**OSBP – Oxysterol-binding protein in Macaca fascicularis**

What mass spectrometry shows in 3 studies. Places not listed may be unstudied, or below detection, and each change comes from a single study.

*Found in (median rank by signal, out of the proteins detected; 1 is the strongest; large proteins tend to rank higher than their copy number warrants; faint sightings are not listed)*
- spinal cord [no. 1300 of 5200 (1 study)]
- cerebral cortex [no. 1400 of 5300 (1 study)]
- liver [no. 2500 of 4300 (1 study)]

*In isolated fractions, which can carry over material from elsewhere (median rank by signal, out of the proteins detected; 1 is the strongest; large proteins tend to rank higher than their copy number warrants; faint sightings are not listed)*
- cerebral cortex, synaptosomes [no. 2000 of 7900 (1 study)]